Mus musculus S1pr3, Sphingosine 1-phosphate receptor 3

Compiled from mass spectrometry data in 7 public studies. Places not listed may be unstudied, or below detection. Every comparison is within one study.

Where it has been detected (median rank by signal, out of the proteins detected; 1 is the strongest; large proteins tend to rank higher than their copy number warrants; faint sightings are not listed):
- kidney glomerulus; rank 3200 of 8800 (1 study)
- glomerulus; rank 2800 of 4000 (1 study)
- glomeruli; rank 5600 of 9700 (1 study)
- anterior presomitic mesoderm; rank 5000 of 7500 (1 study)

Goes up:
- Myc knockout vs control, in splenic follicular B cells from mice, sorted and activated in culture with anti-IgM and IL-4 for 24 h: 1.9x (n=3)

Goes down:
- day 3 vs day 0 of reprogramming, CYLD-deficient, in mouse embryonic fibroblasts and early iPSC colonies during reprogramming with Yamanaka factors: 1.6x (n=3)

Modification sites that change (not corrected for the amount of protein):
- S346 phosphorylation (Q9Z0U9): pilocarpine-induced status epilepticus vs mock treatment, both 24 h after, diazepam given to both, in hippocampus of adult male C57BL/6N mice: 7.9x higher (n=4)
- S348 phosphorylation (Q9Z0U9): pilocarpine-induced status epilepticus vs mock treatment, both 24 h after, diazepam given to both, in hippocampus of adult male C57BL/6N mice: 4.8x higher (n=4)